## Homo sapiens ADAM12 (Disintegrin and metalloproteinase domain-containing protein 12)

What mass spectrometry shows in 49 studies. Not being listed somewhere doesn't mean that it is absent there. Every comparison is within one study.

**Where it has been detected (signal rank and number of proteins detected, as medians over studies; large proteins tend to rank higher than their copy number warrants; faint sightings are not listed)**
• amniotic fluid — rank 440 of 1700 (2 studies, 410 to 470)
• chorionic villi — rank 410 of 1500 (1 study)
• placental villi (Homo sapiens with Zika virus) — rank 830 of 3200 (1 study)
• placental villi — rank 960 of 3200 (1 study)
• placenta — rank 790 of 1500 (2 studies, 490 to 1100)
• soleus muscle — rank 1600 of 5800 (1 study)
• BT-549 cells — rank 2300 of 7500 (1 study)
• hepatic stellate cells — rank 2400 of 6400 (1 study)
• COR-L24 cells — rank 3000 of 8500 (1 study)
• cultured adipocytes — rank 2700 of 6000 (1 study)
• kidney tubular epithelial cells — rank 3600 of 9200 (1 study)
• fibroblasts — rank 3500 of 7300 (1 study)
• fibroblasts (Homo sapiens with Murine respirovirus) — rank 3500 of 7300 (1 study)
• astrocytes — rank 3000 of 5600 (1 study)
• lentoid bodies — rank 4700 of 8700 (1 study)
• mesenchymal stem cells — rank 4300 of 7200 (2 studies, 3400 to 5100)
• iPSC-derived macrophages — rank 4900 of 9100 (1 study)
• dermal fibroblasts — rank 4000 of 5900 (1 study)
• iPSC-derived astrocytes (Homo sapiens with JC polyomavirus) — rank 4500 of 7600 (1 study)
• osteoblasts — rank 4500 of 7100 (1 study)
• valve interstitial cells — rank 4800 of 7600 (1 study)
• ARPE-19 cells — rank 5100 of 8300 (1 study)
• IMR-90 cells — rank 5100 of 8100 (1 study)
• MD55A3 cells — rank 5100 of 7700 (1 study)
• head and neck squamous cell carcinoma tumor — rank 6100 of 9200 (1 study)
• Merkel cell carcinoma xenograft tumor (Homo sapiens with Mus musculus) — rank 7300 of 11000 (1 study)

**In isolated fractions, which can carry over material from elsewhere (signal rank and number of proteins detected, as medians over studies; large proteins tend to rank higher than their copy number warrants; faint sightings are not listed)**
• adipocytes, mitochondria — rank 130 of 2000 (1 study)
• MRC-5 cells, membranes — rank 250 of 2800 (1 study)
• iPSC-derived astrocytes, extracellular vesicles (Homo sapiens with JC polyomavirus) — rank 980 of 3600 (1 study)
• iPSC-derived astrocytes, extracellular vesicles — rank 980 of 3600 (1 study)
• ASC52telo cells, extracellular vesicles — rank 1000 of 3700 (1 study)
• IMR-90 cells, insoluble fraction — rank 2000 of 7300 (1 study)

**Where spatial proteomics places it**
• nucleus (UniProt gives cell membrane and secreted) — NCI-H727 cells
• plasma membrane — SGBS preadipocytes

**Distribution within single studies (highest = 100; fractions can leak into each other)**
• COR-L24 cells 100

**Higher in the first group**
• albumin-depleted amniotic fluid from pregnant women | about 31-33 weeks vs about 20 weeks of gestation | 1.6-fold (n=7)
• albumin-depleted amniotic fluid from pregnant women | about 31-33 weeks vs about 26 weeks of gestation | 1.5-fold (n=7)
• extracellular vesicles isolated from human amniotic fluid | term vs second trimester gestation | 2.2-fold (n=6)
• blood plasma of women with a live birth after infertility | third trimester vs first trimester, unassisted conception | 41-fold (n=4)
• human HFFF-TERT fibroblasts | MG132 (from 2 h after infection) vs no MG132, in vaccinia virus infection at 12 h | 1.8-fold (n=3)
• decellularized extracellular matrix deposited by iPSC-derived cardiac fibroblasts | pro-fibrotic conditions (no bFGF, higher seeding density) vs control (bFGF) | 8.4-fold (n=3)
• human KOLF2.1J iPSCs differentiated into neurons in culture | day 14 of neuronal differentiation vs undifferentiated iPSCs | quantified only in day 14 (n=5)
• culture medium of human kidney PDGFRβ+ mesenchymal cells | TGF-β1 (48 h) vs untreated | 1.7-fold (n=3)
• culture medium of human kidney PDGFRβ+ mesenchymal cells | TGF-β1 (72 h) vs untreated | 1.8-fold (n=3)
• human LX2 hepatic stellate cells | TGFb vs serum-free medium alone | 3.3-fold (n=3)
• conditioned medium of human LX-2 hepatic stellate cell line | TGF-β1 vs untreated | 1.7-fold (n=4)
• conditioned medium of immortalized Duchenne muscular dystrophy human myotubes | TGFb1 (20 ng/ml, 5 h) vs untreated, both with control siRNA | 7.1-fold (n=3)
• conditioned medium of immortalized Duchenne muscular dystrophy human myotubes | TGFb1 (20 ng/ml, 5 h) vs untreated, both with SETDB1 knockdown | 3.7-fold (n=3)
• bioprinted 3D vascularized placenta barrier tissue models made from primary human trophoblasts and stroma cells | late-stage vs early-stage model | quantified only in Late primary (n=3)
• human RPE1 cells arrested in G1 with palbociclib | palbociclib alone (enlarged) vs palbociclib plus Torin1 for 6 days | 1.8-fold (n=3)
• in vitro differentiated human SGBS adipocytes | rosiglitazone vs DMSO (4 days) | 2.7-fold (n=4)
• in vitro differentiated human SGBS adipocytes | 10 µM TBBPS vs DMSO (4 days) | 1.9-fold (n=4)
• in vitro differentiated human SGBS adipocytes | 10 µM TCBPS vs DMSO (4 days) | 1.8-fold (n=4)
• in vitro differentiated human SGBS adipocytes | rosiglitazone vs DMSO (8 days) | 3.1-fold (n=3); this study has 3 more such comparisons

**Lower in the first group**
• primary human brain astrocytes cultured from healthy cortical tissue | SARS-CoV-2 infection vs mock | 2.2-fold (n=3)
• primary human brain astrocytes cultured from healthy cortical tissue | HIV-1 and SARS-CoV-2 co-infection vs mock | 2.5-fold (n=3)
• serum from mothers in a mother-infant cohort | 3 months postpartum vs third trimester of pregnancy | 18-fold (n=22)
• proliferative early-passage human IMR90 lung fibroblasts | DMAG-17 (3 days) vs untreated | 1.9-fold (n=3)
• human IMR90 lung fibroblasts | replicative senescence vs proliferative cells | quantified only in Proliferative (n=4)
• human induced pluripotent stem cells 201B7 vs human dermal fibroblasts HDF1388 in culture | iPSC 201B7 vs parental dermal fibroblasts | quantified only in Fibroblasts (n=3)
• human MDA-MB-231 triple-negative breast cancer cells | TR-57 (150 nM, 48 h) vs DMSO vehicle | 2.3-fold (n=11)
• human NCI-H1944 lung adenocarcinoma cells | IFN-γ (24 h) vs no IFN-γ, both with negative control siRNA | 1.8-fold (n=3)
• human NCI-H1944 lung adenocarcinoma cells | IFN-γ (48 h) vs no IFN-γ, both with negative control siRNA | 2.1-fold (n=3)
• human NCI-H1944 lung adenocarcinoma cells | IFN-γ (24 h) vs no IFN-γ, both with PTP4A1 siRNA | 1.4-fold (n=3)
• human NCI-H1944 lung adenocarcinoma cells | IFN-γ (48 h) vs no IFN-γ, both with PTP4A1 siRNA | 1.4-fold (n=3)
• human SH-SY5Y neuroblastoma cells | differentiation for 10 days vs undifferentiated, wild type | 5-fold (n=3)

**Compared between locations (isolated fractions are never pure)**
• Homo sapiens | hepatic stellate cells vs hepatocytes | quantified only in Stellate cells (n=3)